FYVE, RhoGEF and PH domain-containing protein 5 (FGD5), Homo sapiens [Q6ZNL6]

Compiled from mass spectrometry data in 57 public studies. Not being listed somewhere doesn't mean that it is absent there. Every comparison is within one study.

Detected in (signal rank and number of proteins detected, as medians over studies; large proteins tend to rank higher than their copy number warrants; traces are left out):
dermal microvascular endothelial cells — no. 900 of 6500 (1 study)
endothelial cells — no. 1200 of 4300 (1 study)
hCMEC/D3 cells — no. 1200 of 3200 (1 study)
spleen — no. 1300 of 3200 (1 study)
kidney tubules — no. 1700 of 5000 (1 study)
umbilical vein endothelial cells — no. 1900 of 5900 (3 studies, 1500 to 2400)
lung endothelial cells — no. 2300 of 8500 (1 study)
dermal lymphatic endothelial cells — no. 1800 of 4600 (1 study)
cardiac endothelial cells — no. 2400 of 8400 (1 study)
kidney endothelial cells — no. 2400 of 8500 (1 study)
endothelial colony forming cells — no. 2400 of 8300 (1 study)
liver endothelial cells — no. 2500 of 8400 (1 study)
brain endothelial cells — no. 2600 of 8500 (1 study)
blood outgrowth endothelial cells — no. 2600 of 8300 (1 study)
aortic endothelial cells — no. 2200 of 6100 (2 studies, 1800 to 2700)
HUVEC — no. 2500 of 7500 (4 studies, 2400 to 5500)
MO3.13 cells — no. 1300 of 2000 (1 study)
synovial membrane — no. 2700 of 7000 (1 study)
brain microvascular endothelial cells — no. 2600 of 6500 (2 studies, 1800 to 3500)
iPSC-derived microglia — no. 2800 of 6700 (2 studies, 2200 to 3400)
liver sinusoidal endothelial cells — no. 2800 of 6800 (1 study)
kidney — no. 2700 of 6400 (1 study)
coronary artery endothelial cells — no. 2500 of 4800 (2 studies, 2200 to 2800)
lung — no. 3400 of 7800 (2 studies, 2800 to 4000)
bronchoalveolar lavage fluid — no. 2800 of 4600 (1 study)
white matter — no. 3400 of 6900 (1 study)
microglia — no. 3600 of 7200 (1 study)
subcutaneous adipose tissue — no. 2700 of 3900 (1 study)
kidney tubulointerstitium — no. 3600 of 6800 (1 study)
renal proximal tubular epithelial cells — no. 3600 of 6400 (1 study)
renal proximal tubular epithelial cells (Homo sapiens with BK polyomavirus) — no. 3700 of 6400 (1 study)
kidney cortex — no. 3700 of 6200 (1 study)
iPSC-derived endothelial cells — no. 3900 of 6700 (1 study)
DAOY cells — no. 4500 of 7000 (1 study)
placenta barrier model — no. 4700 of 7000 (1 study)
CD34+ hematopoietic stem/progenitor cells — no. 4800 of 7000 (1 study)
SW480 cells — no. 4800 of 6900 (1 study)
induced neurons — no. 5100 of 7600 (1 study)
induced pluripotent stem cells — no. 6500 of 9600 (3 studies, 5000 to 6500)
embryoid bodies — no. 6600 of 9500 (1 study)

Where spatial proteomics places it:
plasma membrane (UniProt gives cytoplasm and cytoskeleton) — iNeurons

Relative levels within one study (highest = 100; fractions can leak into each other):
CCRF-HSB-2 cells 100, PEER cells 86, BE-13 cells 25, MHH-CALL-4 cells 22, down to RCH-ACV cells 10
HUVEC 100, iPSC-derived endothelial cells 33, induced pluripotent stem cells 8

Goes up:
human H9 embryonic stem cells grown on Matrigel after passage on mouse feeder fibroblasts | DAP5 shRNA knockdown vs non-targeting shRNA | 3.6-fold (n=4)
human iPSC-derived endothelial cells vs human induced pluripotent stem cells | iPSC-derived endothelial cells (day 21) vs undifferentiated iPSCs | 3.9-fold (n=3)

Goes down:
adrenal gland tissue from children | adrenocortical tumour vs normal adrenal tissue | 1.8-fold (n=32)
embryoid bodies differentiated from human H9 embryonic stem cells vs human H9 embryonic stem cells | embryoid body differentiation vs undifferentiated stem cells | 2.1-fold (n=3)
human hiPSC-derived Ngn2-induced neurons vs human hiPSCs | Ngn2-induced neurons (18 days) vs hiPSCs | 9-fold (n=2)
H9 human embryonic stem cells differentiating into induced neurons by NGN2 induction | day 4 vs day 0 of neuronal differentiation | 2.1-fold (n=2)
H9 human embryonic stem cells differentiating into induced neurons by NGN2 induction | day 6 vs day 0 of neuronal differentiation | 3-fold (n=2)
H9 human embryonic stem cells differentiating into induced neurons by NGN2 induction | day 8 vs day 0 of neuronal differentiation | 2.9-fold (n=2)
H9 human embryonic stem cells differentiating into induced neurons by NGN2 induction | day 10 vs day 0 of neuronal differentiation | 3.1-fold (n=2)
H9 human embryonic stem cells differentiating into induced neurons by NGN2 induction | day 12 vs day 0 of neuronal differentiation | 3.7-fold (n=2)
human KOLF2.1J iPSCs differentiated into neurons in culture | day 3 of neuronal differentiation vs undifferentiated iPSCs | 2.3-fold (n=5)
human Ff-I01 iPSCs differentiated into hepatocyte-like cells in 2D culture | day 4 of differentiation vs day 0 iPSCs | 1.5-fold (n=2)
human Ff-I01 iPSCs differentiated into hepatocyte-like cells in 2D culture | day 21 of differentiation vs day 0 iPSCs | 2.4-fold (n=3)
lung tissue of non-small cell lung cancer patients | lung tumor vs normal tumor-adjacent tissue | 2.3-fold (n=25)
early-stage non-small cell lung cancer tumours | large cell neuroendocrine carcinoma vs adenocarcinoma | 1.3-fold (n=10)
tissue-engineered human veins | reconditioning with whole blood vs decellularized | 1.3-fold (n=15)

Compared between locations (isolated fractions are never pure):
Homo sapiens | immortalized HCMEC/D3 cells vs primary HBMVEC | 7.1-fold lower (n=3)
Homo sapiens | HUVECs vs iPSCs | 12-fold higher (n=3)
human SW620 colorectal cancer cells | small extracellular vesicles vs cell lysate | quantified only in SW620 sEV (n=3)
human SW620 colorectal cancer cells | large extracellular vesicles vs cell lysate | quantified only in SW620 lEV (n=3)

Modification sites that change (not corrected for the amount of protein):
S552 phosphorylation (Q6ZNL6): human SW-480 colorectal adenocarcinoma cells | LB-100 (4 µM, 12 h) vs untreated | 2.7-fold higher (n=4)
S632 phosphorylation (Q6ZNL6): human pluripotent stem cells differentiating into cerebral organoids | 4 days vs 0 min of differentiation | 1.7-fold lower (n=4)
S632 phosphorylation (Q6ZNL6): human pluripotent stem cells differentiating into cerebral organoids | 8 days vs 0 min of differentiation | 1.5-fold lower (n=4)
S703 phosphorylation (Q6ZNL6): human pluripotent stem cells differentiating into cerebral organoids | 1 day vs 0 min of differentiation | 1.4-fold lower (n=4)
S703 phosphorylation (Q6ZNL6): human pluripotent stem cells differentiating into cerebral organoids | 4 days vs 0 min of differentiation | 1.9-fold lower (n=4)
S703 phosphorylation (Q6ZNL6): human pluripotent stem cells differentiating into cerebral organoids | 8 days vs 0 min of differentiation | 1.9-fold lower (n=4)
Y1199 phosphotyrosine (Q6ZNL6): orthotopic xenograft tumours of human HPAF-II pancreatic cancer cells in NSG mice | ETC-159 (56 h) vs vehicle | 2.7-fold higher (n=5)
Y820 phosphorylation (Q6ZNL6): human SW620 colorectal carcinoma cells | regorafenib, selumetinib, vemurafenib and GDC-0994 combination vs vehicle | 3-fold lower (n=2)